## Pseudomonas putida puuD Uricase/urate oxidase

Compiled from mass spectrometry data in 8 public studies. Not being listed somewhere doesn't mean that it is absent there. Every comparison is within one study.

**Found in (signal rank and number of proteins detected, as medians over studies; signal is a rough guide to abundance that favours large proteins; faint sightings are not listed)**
* cultured cells	no. 500 of 2100 (8 studies, middle half 460 to 740)

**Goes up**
* engineered Pseudomonas putida KT2440 strain grown in M9 minimal medium; p-coumarate added to D-alanine and L-malate vs D-alanine and L-malate alone: 1.9× (n=3)
* Pseudomonas putida KT2440 cultures; CRISPRi of PP_0226, PP_0597, PP_4678 vs control strain: 1.7× (n=3)
* Pseudomonas putida KT2440 CRISPRi strains engineered for isoprenol production; CRISPRi PP_0368+PP_0751+PP_4189 vs control strain: 1.8× (n=3)
* Pseudomonas putida KT2440 cells in early exponential growth; 30 mM NaF vs no NaF in PP_3125 deletion: 1.9× (n=3)
* Pseudomonas putida KT2440 cells in early exponential growth; 0.2 mM NaF vs no NaF in crcB deletion: 3.5× (n=3)

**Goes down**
* engineered Pseudomonas putida KT2440 strain grown in M9 minimal medium; L-malate added to D-alanine vs D-alanine alone: 1.7× (n=3)
* Pseudomonas putida KT2440 CRISPRi strains engineered for isoprenol production; CRISPRi PP_0368+PP_0528+PP_0812 vs control strain: 1.8× (n=3)
* Pseudomonas putida KT2440 CRISPRi strains engineered for isoprenol production; CRISPRi PP_0812+PP_0813 vs control strain: 2.5× (n=3)